== Protein-glutamine gamma-glutamyltransferase 2 (Tgm2) in Rattus norvegicus [Q9WVJ6] ==

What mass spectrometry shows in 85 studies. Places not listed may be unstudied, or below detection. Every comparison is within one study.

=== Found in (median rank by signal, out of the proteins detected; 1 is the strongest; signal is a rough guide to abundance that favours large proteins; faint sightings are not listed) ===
  glomerulus	#110 of 6200 (1 study)
  biotube graft	#60 of 1600 (1 study)
  primitive heart tube	#140 of 7100 (1 study)
  lung	#150 of 7600 (2 studies, 71 to 240)
  cardiomyocytes	#120 of 4000 (3 studies, 72 to 330)
  prostate	#140 of 3900 (1 study)
  colon	#110 of 1800 (1 study)
  cardiomyocyte-neuron co-culture	#170 of 2500 (1 study)
  submandibular gland	#290 of 4700 (1 study)
  heart	#290 of 4000 (11 studies, middle half 250 to 350)
  kidney	#390 of 6200 (4 studies, 210 to 920)
  ovary	#250 of 2400 (1 study)
  heart left ventricle	#340 of 3300 (5 studies, 160 to 390)
  kidney tubules	#500 of 5900 (1 study)
  skeletal muscle	#480 of 3400 (1 study)
  Sertoli cells	#540 of 4400 (1 study)
  neurointermediate lobe of pituitary	#720 of 7400 (2 studies, 620 to 810)
  liver microtissues	#260 of 880 (1 study)
  trigeminal ganglion	#610 of 4800 (1 study)
  skin	#260 of 780 (1 study)
  liver	#530 of 3400 (11 studies, middle half 400 to 680)
  testis	#620 of 4400 (2 studies, 500 to 740)
  atrial cardiomyocytes	#740 of 4400 (1 study)
  urine	#510 of 1900 (1 study)
  left atrium	#880 of 5600 (1 study)
  right ventricle	#900 of 5300 (1 study)
  INS-1 832/13 cells	#750 of 3200 (1 study)
  right atrium	#1000 of 5700 (1 study)
  left ventricle	#1100 of 5400 (1 study)
  primary hepatocytes	#730 of 2200 (1 study)
  cardiac fibroblasts	#830 of 2800 (1 study)
  heart primordium	#1500 of 7200 (1 study)
  blood	#650 of 1400 (1 study)
  cerebrospinal fluid	#560 of 990 (1 study)
  lateral septum	#1200 of 3800 (1 study)
  NR8383 cells	#1600 of 6000 (1 study)
  bronchoalveolar lavage fluid	#700 of 1100 (1 study)
  plantaris muscle	#720 of 1100 (1 study)
  frontal cortex	#1800 of 6700 (1 study)
  spermatocytes	#1500 of 4300 (1 study)
  cochlea	#1000 of 2000 (1 study)
  spinal cord	#2100 of 6200 (3 studies, 1800 to 3200)
  spermatids	#1700 of 4200 (1 study)
  thymus	#1700 of 3800 (1 study)
  INS-1 cells	#2200 of 5000 (1 study)
  medial prefrontal cortex	#2100 of 4500 (1 study)
  cerebral cortex	#2000 of 3900 (1 study)
  nucleus accumbens	#2600 of 5900 (2 studies, 2300 to 3000)
  cerebellum molecular layer	#2500 of 5100 (1 study)
  cerebellar white matter	#2600 of 4900 (1 study)
  RCS cells	#2200 of 3400 (1 study)
  bone marrow mesenchymal stromal cells	#3300 of 7300 (1 study)
  hippocampus	#2900 of 5600 (5 studies, 2000 to 3900)
  medial amygdala	#2900 of 4500 (1 study)
  INS-1E cells	#5700 of 10000 (1 study)

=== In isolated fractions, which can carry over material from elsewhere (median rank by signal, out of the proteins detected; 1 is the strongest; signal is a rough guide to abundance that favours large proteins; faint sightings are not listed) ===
  adrenal cortex, extracellular matrix	#13 of 170 (1 study)
  precision-cut lung slices, culture medium	#38 of 220 (1 study)
  NCI-H358 cells in decellularized lung scaffold, extracellular matrix extract (Homo sapiens with Rattus norvegicus)	#160 of 3000 (1 study)
  spleen, extracellular matrix extract	#85 of 480 (1 study)
  right ventricle, mitochondria	#340 of 2500 (1 study)
  liver, microsomes	#760 of 5400 (1 study)

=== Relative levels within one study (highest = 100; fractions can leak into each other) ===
  lung 100, kidney 39, skeletal muscle 16, testis 16
  angiotumoroids 100, microvascular fragment spheroids 85, tumor cell spheroids 17
  fractions of INS-1E cells: cytoplasm 100, whole 39, nucleus 11, membranes 5

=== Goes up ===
  angiotumoroids of primary rat breast tumor cells co-cultured with adipose-derived microvascular fragments in low-attachment culture vs spheroids of primary rat breast tumor cells grown in low-attachment culture | angiotumoroid (tumor cells plus microvascular fragments) vs tumor cell spheroid | 6x (n=4)
  right cerebral cortex of adult rats | MCAO with 7 days reperfusion vs sham | 1.8x (n=4)
  right cerebral cortex of adult rats | MCAO with 14 days reperfusion vs sham | 2.2x (n=4)
  heart tissue of rats | myocardial infarction vs sham operation, 15 days after operation | 2.8x (n=3)
  heart tissue of rats | 15 days vs day of myocardial infarction, untreated | 3.2x (n=3)
  left ventricle myocardium of adult Wistar rats | supravalvar aortic stenosis vs sham control, both sedentary | 8.5x (n=10)
  hippocampus of 8.5-month-old male rats | NHE6 knockout vs wild type | 1.4x (n=7)
  rat alveolar macrophage NR8383 cells | iE-DAP (24 h) vs untreated | 1.8x (n=4)

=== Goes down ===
  cerebral arteries of spontaneously hypertensive rats vs cerebral arteries of Wistar Kyoto rats | spontaneously hypertensive vs normotensive Wistar Kyoto rats at 30 weeks | 1.6x (n=4)
  lung tissue of rats | 3 h after oleic acid vs before treatment | 3x (n=3)
  lung tissue of rats | 6 h after oleic acid vs before treatment | 2.9x (n=3)
  lung tissue of rats | 24 h after oleic acid vs before treatment | 2.2x (n=3)
  neonatal rat ventricular myocytes in culture | Tbx18 transduction vs GFP transduction | 1.4x (n=5)

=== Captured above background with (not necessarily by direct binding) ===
  streptavidin pull-downs from adult rat cardiomyocytes expressing Cavβ2b-V5-APEX2, treated with biotin-phenol | biotinylated (+H2O2) vs non-activated (-H2O2) Cavβ2b-APEX2 pull-down | quantified only in with H2O2 (n=3)

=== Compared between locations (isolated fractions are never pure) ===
  Rattus norvegicus | brain vs liver | 4.8x lower (n=3)
  Rattus norvegicus | cardiac fibroblasts vs cardiomyocytes | 14x lower (n=3)
  Rattus norvegicus INS-1E cells | cytoplasm vs total lysate | 2x higher (n=3)
  Rattus norvegicus INS-1E cells | membrane fraction vs total lysate | 11x lower (n=3)
  Rattus norvegicus | tubules vs glomeruli, after ex vivo perifusion | 3.9x lower (n=3)
  Rattus norvegicus | lung vs kidney | 2.4x higher (n=4)
  Rattus norvegicus | leg muscle vs kidney | 2.1x lower (n=4)
  Rattus norvegicus | testis vs kidney | 2.3x lower (n=4)